== ITGAV – Integrin alpha-V in Bos taurus ==

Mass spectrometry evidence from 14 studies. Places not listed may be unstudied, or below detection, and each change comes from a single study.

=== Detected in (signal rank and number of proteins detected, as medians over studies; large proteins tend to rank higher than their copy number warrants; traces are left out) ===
  granulosa cells [no. 320 of 4100 (1 study)]
  corpus luteum [no. 220 of 1700 (1 study)]
  endometrial epithelial cells [no. 280 of 1700 (1 study)]
  testis [no. 570 of 4400 (1 study)]
  4-6 cell embryo [no. 390 of 1600 (1 study)]
  blastocyst [no. 440 of 2000 (1 study)]
  arcuate nucleus [no. 640 of 4300 (1 study)]
  myoblasts [no. 760 of 4800 (1 study)]
  kidney [no. 1000 of 5200 (1 study)]
  MDBK cells [no. 800 of 3100 (1 study)]
  MDBK cells (Bos taurus with Caprine alphaherpesvirus 1) [no. 810 of 3100 (1 study)]
  embryo [no. 610 of 1700 (1 study)]
  cumulus cells [no. 690 of 2100 (1 study)]
  8-12 cell embryo [no. 730 of 1600 (1 study)]
  rumen epithelium [no. 1500 of 3000 (1 study)]
  anterior pituitary [no. 2400 of 3800 (1 study)]

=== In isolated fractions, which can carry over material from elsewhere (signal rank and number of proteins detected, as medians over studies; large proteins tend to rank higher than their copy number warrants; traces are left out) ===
  rod outer segments, membranes [no. 710 of 2900 (1 study)]

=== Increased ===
  primary bovine myoblast lines derived from skeletal muscle and expanded in culture; conventional differentiation medium vs undifferentiated myoblasts in myoblast medium: 1.8x (n=2)